Title: ZBTB8OS Protein archease, Sus scrofa

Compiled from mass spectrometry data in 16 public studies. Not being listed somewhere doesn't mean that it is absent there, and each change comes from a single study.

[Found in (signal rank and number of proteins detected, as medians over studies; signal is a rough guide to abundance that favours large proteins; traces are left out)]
- stomach fundus [#940 of 2400 (1 study)]
- fermented sausage (Sus scrofa with Lactococcus lactis) [#930 of 1900 (1 study)]
- ileum [#1400 of 3300 (1 study)]
- pancreatic ductal organoids [#2300 of 8300 (1 study)]
- granulosa cells [#1700 of 4300 (1 study)]
- breast [#1200 of 2200 (1 study)]
- stomach pylorus [#1500 of 3000 (1 study)]
- jejunum [#1900 of 3500 (1 study)]
- liver [#2600 of 5600 (1 study)]
- lung [#2800 of 6100 (1 study)]
- distal colon [#2000 of 3200 (1 study)]
- peripheral blood mononuclear cells [#1900 of 2800 (1 study)]
- heart left ventricle [#2200 of 3500 (1 study)]
- lung [#2600 of 4600 (1 study)]
- pancreas [#3300 of 6500 (2 studies, 2600 to 4100)]
- longissimus dorsi muscle [#3200 of 5100 (1 study)]
- cerebral cortex [#3200 of 4600 (1 study)]
- endometrium [#3600 of 5100 (1 study)]
- anterior pituitary cells [#4400 of 6400 (1 study)]

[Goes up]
- longissimus dorsi muscle of small-body Lijiang pigs | 6 months vs 0 months old, small-body Lijiang pigs | 1.7-fold (n=3)